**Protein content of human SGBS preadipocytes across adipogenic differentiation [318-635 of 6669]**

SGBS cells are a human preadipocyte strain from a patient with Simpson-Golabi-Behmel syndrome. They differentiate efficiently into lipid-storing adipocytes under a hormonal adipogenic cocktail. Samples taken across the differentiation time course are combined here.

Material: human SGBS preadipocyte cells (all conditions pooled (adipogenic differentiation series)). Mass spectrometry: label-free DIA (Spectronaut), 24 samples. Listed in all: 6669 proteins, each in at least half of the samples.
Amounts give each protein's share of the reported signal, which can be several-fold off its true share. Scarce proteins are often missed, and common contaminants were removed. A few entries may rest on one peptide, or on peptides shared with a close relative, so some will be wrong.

| gene name | description | share (ppm) | seen in |
| --- | --- | --- | --- |
| EEF1B2 | Elongation factor 1-beta | 560 | 24/24 |
| ATP5MF-PTCD1 | ATP5MF-PTCD1 readthrough, PPR_long domain-containing protein | 550 | 24/24 |
| PCBP2 | Poly(rC)-binding protein 2 | 550 | 24/24 |
| ENO3 | Beta-enolase | 550 | 24/24 |
| GPI | Glucose-6-phosphate isomerase | 550 | 24/24 |
| PA2G4 | Proliferation-associated protein 2G4 | 550 | 24/24 |
| TUBA8 | Tubulin alpha-8 chain | 540 | 24/24 |
| CCT6A | T-complex protein 1 subunit zeta | 540 | 24/24 |
| COL6A2 | Collagen alpha-2(VI) chain | 540 | 24/24 |
| PSMA5 | Proteasome subunit alpha type-5 | 540 | 24/24 |
| CCT3 | T-complex protein 1 subunit gamma | 540 | 24/24 |
| PLIN3 | Perilipin-3 | 540 | 24/24 |
| HEBP2 | Heme-binding protein 2 | 540 | 24/24 |
| RPS21 | Small ribosomal subunit protein eS21 | 530 | 24/24 |
| RPL13A | Large ribosomal subunit protein uL13 | 530 | 24/24 |
| ACOT1 | Acyl-coenzyme A thioesterase 1 | 530 | 24/24 |
| RPL4 | Large ribosomal subunit protein uL4 | 530 | 24/24 |
| RTN3 | Reticulon-3 | 530 | 24/24 |
| TPT1 | Translationally-controlled tumor protein | 530 | 24/24 |
| CTSD | Cathepsin D | 530 | 24/24 |
| ATIC | Bifunctional purine biosynthesis protein ATIC | 530 | 24/24 |
| PJA2 | E3 ubiquitin-protein ligase Praja-2 | 530 | 24/24 |
| RAB10 | Ras-related protein Rab-10 | 530 | 24/24 |
| RPL35A | Large ribosomal subunit protein eL33 | 530 | 24/24 |
| SRM | Spermidine synthase | 530 | 24/24 |
| ASPH | Aspartyl/asparaginyl beta-hydroxylase | 520 | 24/24 |
| MVD | Diphosphomevalonate decarboxylase | 520 | 24/24 |
| SNU13 | Isoform of P55769, Ribonucloprotein | 520 | 24/24 |
| HSPA4 | Heat shock 70 kDa protein 4 | 520 | 24/24 |
| PPP2R1A | Serine/threonine-protein phosphatase 2A 65 kDa regulatory subunit A alpha isoform | 520 | 24/24 |
| COX6B1 | Cytochrome c oxidase subunit 6B1 | 520 | 24/24 |
| RPL29 | Large ribosomal subunit protein eL29 | 520 | 24/24 |
| ATP5MK | ATP synthase F(0) complex subunit k, mitochondrial | 520 | 24/24 |
| SAR1A | Small COPII coat GTPase SAR1A | 520 | 24/24 |
| DDX39B | Spliceosome RNA helicase DDX39B | 520 | 24/24 |
| SUCLG2 | Succinate--CoA ligase [GDP-forming] subunit beta, mitochondrial | 520 | 24/24 |
| ACSS2 | Acetyl-coenzyme A synthetase, cytoplasmic | 520 | 24/24 |
| COPA | Coatomer subunit alpha | 520 | 24/24 |
| BANF1 | Barrier-to-autointegration factor | 520 | 24/24 |
| DDOST | Dolichyl-diphosphooligosaccharide--protein glycosyltransferase 48 kDa subunit | 510 | 24/24 |
| CCT7 | T-complex protein 1 subunit eta | 510 | 24/24 |
| AHNAK | Neuroblast differentiation-associated protein AHNAK | 510 | 24/24 |
| CFL2 | Cofilin-2 | 510 | 24/24 |
| AKR1C2 | Aldo-keto reductase family 1 member C2 | 510 | 24/24 |
| CKB | Creatine kinase B-type | 510 | 24/24 |
| CD63 | CD63 antigen | 510 | 24/24 |
| PSMD2 | 26S proteasome non-ATPase regulatory subunit 2 | 510 | 24/24 |
| ATP5PD | ATP synthase peripheral stalk subunit d, mitochondrial | 500 | 24/24 |
| COPG1 | Coatomer subunit gamma-1 | 500 | 24/24 |
| NQO1 | NAD(P)H dehydrogenase [quinone] 1 | 500 | 24/24 |
| LRP1 | Prolow-density lipoprotein receptor-related protein 1 | 500 | 24/24 |
| STOM | Stomatin | 500 | 24/24 |
| MT-ATP8 | ATP synthase F(0) complex subunit 8 | 490 | 24/24 |
| PDCD6IP | Programmed cell death 6-interacting protein | 490 | 24/24 |
| AK3 | GTP:AMP phosphotransferase AK3, mitochondrial | 490 | 24/24 |
| PDAP1 | 28 kDa heat- and acid-stable phosphoprotein | 490 | 24/24 |
| SDHB | Succinate dehydrogenase [ubiquinone] iron-sulfur subunit, mitochondrial | 490 | 24/24 |
| TMED10 | Transmembrane emp24 domain-containing protein 10 | 490 | 24/24 |
| SEC22B | Vesicle-trafficking protein SEC22b | 480 | 24/24 |
| RTN4RL2 | Isoform of Q86UN3, Reticulon 4 receptor-like 2, isoform CRA_a | 480 | 24/24 |
| ALDH6A1 | Methylmalonate-semialdehyde/malonate-semialdehyde dehydrogenase [acylating], mitochondrial | 480 | 24/24 |
| MYO1C | Unconventional myosin-Ic | 480 | 24/24 |
| HMGB1 | High mobility group protein B1 | 480 | 24/24 |
| AP2M1 | AP-2 complex subunit mu | 480 | 24/24 |
| NT5E | 5'-nucleotidase | 480 | 24/24 |
| NCL | Nucleolin | 480 | 24/24 |
| PSMD3 | 26S proteasome non-ATPase regulatory subunit 3 | 470 | 24/24 |
| BCAP31 | B-cell receptor-associated protein 31 | 470 | 24/24 |
| SEPTIN7 | Septin-7 | 470 | 24/24 |
| MGST3 | Glutathione S-transferase 3, mitochondrial | 470 | 24/24 |
| NAMPT | Nicotinamide phosphoribosyltransferase | 470 | 24/24 |
| HSPA2 | Heat shock-related 70 kDa protein 2 | 470 | 24/24 |
| XRCC6 | X-ray repair cross-complementing protein 6 | 470 | 24/24 |
| NDUFS1 | NADH-ubiquinone oxidoreductase 75 kDa subunit, mitochondrial | 460 | 24/24 |
| P4HA1 | Prolyl 4-hydroxylase subunit alpha-1 | 460 | 24/24 |
| DHFR | Dihydrofolate reductase | 460 | 22/24 |
| DECR1 | 2,4-dienoyl-CoA reductase [(3E)-enoyl-CoA-producing], mitochondrial | 460 | 24/24 |
| CLIC4 | Chloride intracellular channel protein 4 | 460 | 24/24 |
| NAP1L4 | Nucleosome assembly protein 1-like 4 | 460 | 24/24 |
| UQCRH | Cytochrome b-c1 complex subunit 6, mitochondrial | 460 | 24/24 |
| SRSF1 | Serine/arginine-rich splicing factor 1 | 450 | 24/24 |
| PRDX5 | Peroxiredoxin-5, mitochondrial | 450 | 24/24 |
| PC | Pyruvate carboxylase, mitochondrial | 450 | 24/24 |
| CLIC1 | Chloride intracellular channel protein 1 | 450 | 24/24 |
| SSBP1 | Single-stranded DNA-binding protein, mitochondrial | 440 | 24/24 |
| CTSB | Cathepsin B | 440 | 24/24 |
| OSTC | Oligosaccharyltransferase complex subunit OSTC | 440 | 24/24 |
| TXNDC17 | Thioredoxin domain-containing protein 17 | 440 | 24/24 |
| CAPNS1 | Calpain small subunit 1 | 440 | 24/24 |
| KIF5B | Kinesin-1 heavy chain | 440 | 24/24 |
| VAPA | Vesicle-associated membrane protein-associated protein A | 440 | 24/24 |
| ERP29 | Endoplasmic reticulum resident protein 29 | 440 | 24/24 |
| RPL10 | Large ribosomal subunit protein uL16 | 440 | 24/24 |
| SELENBP1 | Methanethiol oxidase | 440 | 24/24 |
| DHCR7 | 7-dehydrocholesterol reductase | 430 | 24/24 |
| ARL6IP1 | ADP-ribosylation factor-like protein 6-interacting protein 1 | 430 | 24/24 |
| NAGK | N-acetyl-D-glucosamine kinase | 430 | 24/24 |
| ATP2A2 | Sarcoplasmic/endoplasmic reticulum calcium ATPase 2 | 430 | 24/24 |
| AK2 | Adenylate kinase 2, mitochondrial | 430 | 24/24 |
| SND1 | Staphylococcal nuclease domain-containing protein 1 | 430 | 24/24 |
| AP2A2 | AP-2 complex subunit alpha-2 | 420 | 24/24 |
| HNRNPA3 | Heterogeneous nuclear ribonucleoprotein A3 | 420 | 24/24 |
| CAVIN3 | Caveolae-associated protein 3 | 420 | 24/24 |
| TIMM8B | Mitochondrial import inner membrane translocase subunit Tim8 B | 420 | 24/24 |
| SEC11A | Signal peptidase complex catalytic subunit SEC11A | 420 | 24/24 |
| ARPC4 | Actin-related protein 2/3 complex subunit 4 | 420 | 24/24 |
| RPL15 | Large ribosomal subunit protein eL15 | 420 | 24/24 |
| FSCN1 | Fascin | 420 | 24/24 |
| CD248 | Endosialin | 420 | 24/24 |
| SYNE1 | Nesprin-1 | 420 | 24/24 |
| TST | Thiosulfate sulfurtransferase | 410 | 24/24 |
| PSMC2 | 26S proteasome regulatory subunit 7 | 410 | 24/24 |
| PPA1 | Inorganic pyrophosphatase | 410 | 24/24 |
| TUBB6 | Tubulin beta-6 chain | 410 | 24/24 |
| TBCA | Tubulin-specific chaperone A | 410 | 24/24 |
| NME2 | Nucleoside diphosphate kinase B | 410 | 24/24 |
| NAV3 | Neuron navigator 3 | 410 | 19/24 |
| DDX5 | Probable ATP-dependent RNA helicase DDX5 | 410 | 24/24 |
| PPP2CB/PPP2CA | Serine/threonine-protein phosphatase 2A catalytic subunit beta isoform | 410 | 24/24 |
| RPL5 | Large ribosomal subunit protein uL18 | 410 | 24/24 |
| CYBRD1 | Plasma membrane ascorbate-dependent reductase CYBRD1 | 400 | 24/24 |
| RPS8 | Small ribosomal subunit protein eS8 | 400 | 24/24 |
| AGPAT2 | 1-acyl-sn-glycerol-3-phosphate acyltransferase beta | 400 | 24/24 |
| MYOF | Myoferlin | 400 | 24/24 |
| ALDH2 | Aldehyde dehydrogenase, mitochondrial | 400 | 24/24 |
| EHD2 | EH domain-containing protein 2 | 400 | 24/24 |
| TMSB10 | Thymosin beta-10 | 400 | 24/24 |
| MMAB | Corrinoid adenosyltransferase MMAB | 400 | 24/24 |
| G6PD | Glucose-6-phosphate 1-dehydrogenase | 400 | 24/24 |
| PDHA1 | Pyruvate dehydrogenase E1 component subunit alpha, somatic form, mitochondrial | 390 | 24/24 |
| BLVRA | Biliverdin reductase A | 390 | 24/24 |
| SCP2 | Sterol carrier protein 2 | 390 | 24/24 |
| ATAD3A | ATPase family AAA domain-containing protein 3A | 390 | 24/24 |
| ACSF2 | Medium-chain acyl-CoA ligase ACSF2, mitochondrial | 380 | 24/24 |
| LANCL1 | Glutathione S-transferase LANCL1 | 380 | 24/24 |
| USP5 | Ubiquitin carboxyl-terminal hydrolase 5 | 380 | 24/24 |
| RPS15A | Small ribosomal subunit protein uS8 | 380 | 24/24 |
| RPS7 | Small ribosomal subunit protein eS7 | 380 | 24/24 |
| NUTF2 | Nuclear transport factor 2 | 380 | 24/24 |
| HEXA | Beta-hexosaminidase subunit alpha | 380 | 24/24 |
| CLGN | Calmegin | 380 | 24/24 |
| PSMB6 | Proteasome subunit beta type-6 | 380 | 24/24 |
| GLO1 | Lactoylglutathione lyase | 380 | 24/24 |
| SHMT2 | Serine hydroxymethyltransferase, mitochondrial | 370 | 24/24 |
| PDHB | Pyruvate dehydrogenase E1 component subunit beta, mitochondrial | 370 | 24/24 |
| GARS1 | Glycine--tRNA ligase | 370 | 24/24 |
| FH | Fumarate hydratase, mitochondrial | 370 | 24/24 |
| PSMA4 | Proteasome subunit alpha type-4 | 370 | 24/24 |
| LRRC59 | Leucine-rich repeat-containing protein 59 | 370 | 24/24 |
| PSMA7 | Proteasome subunit alpha type-7 | 370 | 24/24 |
| UQCRC2 | Cytochrome b-c1 complex subunit 2, mitochondrial | 370 | 24/24 |
| BTF3L4 | Transcription factor BTF3 homolog 4 | 370 | 24/24 |
| TMX3 | Protein disulfide-isomerase TMX3 | 370 | 24/24 |
| ADH5 | Alcohol dehydrogenase class-3 | 370 | 24/24 |
| LIPE | Hormone-sensitive lipase | 370 | 24/24 |
| CSRP1 | Cysteine and glycine-rich protein 1 | 370 | 24/24 |
| FLNC | Filamin-C | 360 | 24/24 |
| ARPC5 | Actin-related protein 2/3 complex subunit 5 | 360 | 24/24 |
| FKBP11 | Peptidyl-prolyl cis-trans isomerase FKBP11 | 360 | 24/24 |
| HSPG2 | Basement membrane-specific heparan sulfate proteoglycan core protein | 360 | 24/24 |
| GFPT1 | Glutamine--fructose-6-phosphate aminotransferase [isomerizing] 1 | 360 | 24/24 |
| UBA3 | NEDD8-activating enzyme E1 catalytic subunit | 360 | 24/24 |
| ALDH1L1 | Cytosolic 10-formyltetrahydrofolate dehydrogenase | 360 | 24/24 |
| ST13 | Hsc70-interacting protein | 360 | 24/24 |
| LIPA | Lysosomal acid lipase/cholesteryl ester hydrolase | 360 | 24/24 |
| UGGT1 | UDP-glucose:glycoprotein glucosyltransferase 1 | 360 | 24/24 |
| RPLP2 | Large ribosomal subunit protein P2 | 350 | 24/24 |
| ATP6V0D1 | V-type proton ATPase subunit d 1 | 350 | 24/24 |
| UBE2L3 | Ubiquitin-conjugating enzyme E2 L3 | 350 | 24/24 |
| SH3GLB1 | Endophilin-B1 | 350 | 24/24 |
| PSMB7 | Proteasome subunit beta type-7 | 350 | 24/24 |
| YARS1 | Tyrosine--tRNA ligase, cytoplasmic | 350 | 24/24 |
| TMA7B/TMA7 | Translation machinery-associated protein 7B | 350 | 24/24 |
| HADHB | Trifunctional enzyme subunit beta, mitochondrial | 350 | 24/24 |
| UBXN1 | UBX domain-containing protein 1 | 350 | 24/24 |
| GNAS | Guanine nucleotide-binding protein G(s) subunit alpha isoforms short | 350 | 24/24 |
| CTTN | Src substrate cortactin | 350 | 24/24 |
| SLC25A3 | Solute carrier family 25 member 3 | 350 | 24/24 |
| SEC61B | Protein transport protein Sec61 subunit beta | 350 | 24/24 |
| EIF3C | Eukaryotic translation initiation factor 3 subunit C | 350 | 24/24 |
| MYH14 | Myosin-14 | 350 | 24/24 |
| HLA-B | HLA class I histocompatibility antigen, B alpha chain | 350 | 24/24 |
| TMX1 | Thioredoxin-related transmembrane protein 1 | 350 | 24/24 |
| S100A13 | Protein S100-A13 | 350 | 24/24 |
| ESRRB | Steroid hormone receptor ERR2 | 350 | 24/24 |
| EIF2S2 | Eukaryotic translation initiation factor 2 subunit 2 | 350 | 24/24 |
| MAP1B | Microtubule-associated protein 1B | 340 | 24/24 |
| RECQL5 | ATP-dependent DNA helicase Q5 | 340 | 24/24 |
| DHX9 | ATP-dependent RNA helicase A | 340 | 24/24 |
| RPL23 | Large ribosomal subunit protein uL14 | 340 | 24/24 |
| UQCRFS1 | Cytochrome b-c1 complex subunit Rieske, mitochondrial | 340 | 24/24 |
| NDUFV1 | NADH dehydrogenase [ubiquinone] flavoprotein 1, mitochondrial | 340 | 24/24 |
| USO1 | General vesicular transport factor p115 | 340 | 24/24 |
| RCN1 | Reticulocalbin-1 | 340 | 24/24 |
| LASP1 | LIM and SH3 domain protein 1 | 330 | 24/24 |
| SH3BGRL3 | SH3 domain-binding glutamic acid-rich-like protein 3 | 330 | 24/24 |
| OTUB1 | Ubiquitin thioesterase OTUB1 | 330 | 24/24 |
| PARK7 | Parkinson disease protein 7 | 330 | 24/24 |
| UQCRB | Cytochrome b-c1 complex subunit 7 | 330 | 24/24 |
| APEX1 | DNA repair nuclease/redox regulator APEX1 | 330 | 24/24 |
| ESYT1 | Extended synaptotagmin-1 | 330 | 24/24 |
| PCK2 | Phosphoenolpyruvate carboxykinase [GTP], mitochondrial | 330 | 24/24 |
| SDHA | Succinate dehydrogenase [ubiquinone] flavoprotein subunit, mitochondrial | 330 | 24/24 |
| POR | NADPH--cytochrome P450 reductase | 330 | 24/24 |
| TLN2 | Talin-2 | 330 | 24/24 |
| UQCRC1 | Cytochrome b-c1 complex subunit 1, mitochondrial | 330 | 24/24 |
| TCP1 | T-complex protein 1 subunit alpha | 330 | 24/24 |
| MMUT | Methylmalonyl-CoA mutase, mitochondrial | 330 | 24/24 |
| DDX1 | ATP-dependent RNA helicase DDX1 | 330 | 24/24 |
| ALDH3A2 | Aldehyde dehydrogenase family 3 member A2 | 330 | 24/24 |
| EHD1 | EH domain-containing protein 1 | 320 | 24/24 |
| CNN2 | Calponin-2 | 320 | 24/24 |
| LAMP1 | Lysosome-associated membrane glycoprotein 1 | 320 | 24/24 |
| ATP5PB | ATP synthase peripheral stalk subunit b, mitochondrial | 320 | 24/24 |
| PSMB2 | Proteasome subunit beta type-2 | 320 | 24/24 |
| RPL30 | Large ribosomal subunit protein eL30 | 320 | 24/24 |
| LAMB1 | Laminin subunit beta-1 | 320 | 24/24 |
| CCT4 | T-complex protein 1 subunit delta | 320 | 24/24 |
| SEC13 | Protein SEC13 homolog | 320 | 24/24 |
| ATP5MG | ATP synthase F(0) complex subunit g, mitochondrial | 320 | 24/24 |
| RPL31 | Large ribosomal subunit protein eL31 | 320 | 24/24 |
| RPL21 | Large ribosomal subunit protein eL21 | 320 | 24/24 |
| LETM1 | Mitochondrial proton/calcium exchanger protein | 320 | 24/24 |
| PRKAR1A | cAMP-dependent protein kinase type I-alpha regulatory subunit | 320 | 24/24 |
| STAT5A | Signal transducer and activator of transcription 5A | 320 | 24/24 |
| ANXA4 | Annexin A4 | 320 | 24/24 |
| TMED5 | Transmembrane emp24 domain-containing protein 5 | 320 | 24/24 |
| RPS5 | Small ribosomal subunit protein uS7 | 320 | 24/24 |
| PDXK | Pyridoxal kinase | 310 | 24/24 |
| BSG | Basigin | 310 | 24/24 |
| XRCC5 | X-ray repair cross-complementing protein 5 | 310 | 24/24 |
| CAST | Calpastatin | 310 | 24/24 |
| MAP4 | Isoform of P27816, Microtubule-associated protein | 310 | 24/24 |
| P4HA2 | Prolyl 4-hydroxylase subunit alpha-2 | 310 | 24/24 |
| YWHAG | 14-3-3 protein gamma | 310 | 24/24 |
| SPARC | SPARC | 310 | 24/24 |
| TGM2 | Protein-glutamine gamma-glutamyltransferase 2 | 310 | 24/24 |
| EEF1A2 | Elongation factor 1-alpha 2 | 310 | 24/24 |
| COTL1 | Coactosin-like protein | 310 | 24/24 |
| UBA1 | Ubiquitin-like modifier-activating enzyme 1 | 300 | 24/24 |
| AKAP12 | A-kinase anchor protein 12 | 300 | 24/24 |
| GNB1 | Guanine nucleotide-binding protein G(I)/G(S)/G(T) subunit beta-1 | 300 | 24/24 |
| ECH1 | Delta(3,5)-Delta(2,4)-dienoyl-CoA isomerase, mitochondrial | 300 | 24/24 |
| LAP3 | Cytosol aminopeptidase | 300 | 24/24 |
| IPO5 | Importin-5 | 300 | 24/24 |
| EMD | Emerin | 300 | 24/24 |
| ERO1A | ERO1-like protein alpha | 300 | 24/24 |
| IARS2 | Isoleucine--tRNA ligase, mitochondrial | 300 | 24/24 |
| AP2S1 | AP-2 complex subunit sigma | 300 | 24/24 |
| QDPR | Dihydropteridine reductase | 300 | 24/24 |
| TMT1A | Thiol S-methyltransferase TMT1A | 300 | 22/24 |
| OLA1 | Obg-like ATPase 1 | 300 | 24/24 |
| CAPN1 | Calpain-1 catalytic subunit | 300 | 24/24 |
| HNRNPU | Heterogeneous nuclear ribonucleoprotein U | 300 | 24/24 |
| SYNCRIP | Heterogeneous nuclear ribonucleoprotein Q | 300 | 24/24 |
| RPL8 | Large ribosomal subunit protein uL2 | 290 | 24/24 |
| PEBP1 | Phosphatidylethanolamine-binding protein 1 | 290 | 24/24 |
| PCYT2 | Ethanolamine-phosphate cytidylyltransferase | 290 | 24/24 |
| RARS1 | Arginine--tRNA ligase, cytoplasmic | 290 | 24/24 |
| SUMO3 | Small ubiquitin-related modifier 3 | 290 | 24/24 |
| SEPTIN9 | Septin-9 | 290 | 24/24 |
| SNX3 | Sorting nexin-3 | 290 | 24/24 |
| RAB18 | Ras-related protein Rab-18 | 290 | 24/24 |
| EIF4G1 | Eukaryotic translation initiation factor 4 gamma 1 | 290 | 24/24 |
| PCYOX1 | Prenylcysteine oxidase 1 | 290 | 24/24 |
| ENSG00000262660 | ENSG00000262660 readthrough, cDNA FLJ60124, highly similar to Mitochondrial dicarboxylate carrier | 290 | 24/24 |
| FDPS | Farnesyl pyrophosphate synthase | 290 | 24/24 |
| UCHL1 | Ubiquitin carboxyl-terminal hydrolase isozyme L1 | 290 | 24/24 |
| COPB2 | Coatomer subunit beta' | 290 | 24/24 |
| ARHGAP1 | Rho GTPase-activating protein 1 | 280 | 24/24 |
| NDUFS3 | NADH dehydrogenase [ubiquinone] iron-sulfur protein 3, mitochondrial | 280 | 24/24 |
| LARS1 | Leucine--tRNA ligase, cytoplasmic | 280 | 24/24 |
| ATP5F1C | ATP synthase F(1) complex subunit gamma, mitochondrial | 280 | 24/24 |
| CAPZB | F-actin-capping protein subunit beta | 280 | 24/24 |
| EIF4EBP1 | Eukaryotic translation initiation factor 4E-binding protein 1 | 280 | 24/24 |
| LPCAT3 | Lysophospholipid acyltransferase 5 | 280 | 24/24 |
| GSTK1 | Glutathione S-transferase kappa 1 | 280 | 24/24 |
| MFAP2 | Microfibrillar-associated protein 2 | 280 | 24/24 |
| NPEPPS | Puromycin-sensitive aminopeptidase | 280 | 24/24 |
| SLC1A5 | Neutral amino acid transporter B(0) | 280 | 24/24 |
| CBR1 | Carbonyl reductase [NADPH] 1 | 280 | 24/24 |
| PRPH | Peripherin | 280 | 24/24 |
| RPL32 | Large ribosomal subunit protein eL32 | 280 | 24/24 |
| SCCPDH | Saccharopine dehydrogenase-like oxidoreductase | 280 | 24/24 |
| SUB1 | Activated RNA polymerase II transcriptional coactivator p15 | 280 | 24/24 |
| ERLIN2 | Erlin-2 | 280 | 24/24 |
| SRSF7 | Serine/arginine-rich splicing factor 7 | 280 | 24/24 |
| NIT2 | Omega-amidase NIT2 | 280 | 24/24 |
| ASS1 | Argininosuccinate synthase | 280 | 24/24 |
| TNPO1 | Transportin-1 | 280 | 24/24 |
| EIF4H | Eukaryotic translation initiation factor 4H | 280 | 24/24 |
| DLC1 | Rho GTPase-activating protein 7 | 280 | 24/24 |
| PTMS | Parathymosin | 270 | 24/24 |
| HDLBP | Vigilin | 270 | 24/24 |
| TM9SF2 | Transmembrane 9 superfamily member 2 | 270 | 24/24 |
| RPL24 | Large ribosomal subunit protein eL24 | 270 | 24/24 |
| ATP5F1D | ATP synthase F(1) complex subunit delta, mitochondrial | 270 | 24/24 |
| PPP3CA | Protein phosphatase 3 catalytic subunit alpha | 270 | 24/24 |
| C1QBP | Complement component 1 Q subcomponent-binding protein, mitochondrial | 270 | 24/24 |
| ZYX | Zyxin | 270 | 24/24 |
| APOE | Apolipoprotein E | 270 | 24/24 |
| ERP44 | Endoplasmic reticulum resident protein 44 | 270 | 24/24 |
| AARS1 | Alanine--tRNA ligase, cytoplasmic | 270 | 24/24 |
| HNRNPR | Heterogeneous nuclear ribonucleoprotein R | 270 | 24/24 |
| CCT2 | T-complex protein 1 subunit beta | 270 | 24/24 |
| STAT1 | Signal transducer and activator of transcription 1-alpha/beta | 270 | 24/24 |
| ARPC2 | Actin-related protein 2/3 complex subunit 2 | 270 | 24/24 |
| FTH1 | Ferritin heavy chain | 270 | 24/24 |
| CDH13 | Cadherin-13 | 270 | 24/24 |
| COPE | Coatomer subunit epsilon | 270 | 24/24 |
| S100A11 | Protein S100-A11 | 270 | 24/24 |
| CAND1 | Cullin-associated NEDD8-dissociated protein 1 | 270 | 24/24 |
| PMVK | Phosphomevalonate kinase | 270 | 24/24 |
| SFXN1 | Sideroflexin-1 | 270 | 24/24 |
| UBE2I | SUMO-conjugating enzyme UBC9 | 270 | 24/24 |
| ATP5MJ | ATP synthase F(0) complex subunit j, mitochondrial | 270 | 24/24 |
| PDLIM1 | PDZ and LIM domain protein 1 | 270 | 24/24 |
| SQOR | Sulfide:quinone oxidoreductase, mitochondrial | 260 | 24/24 |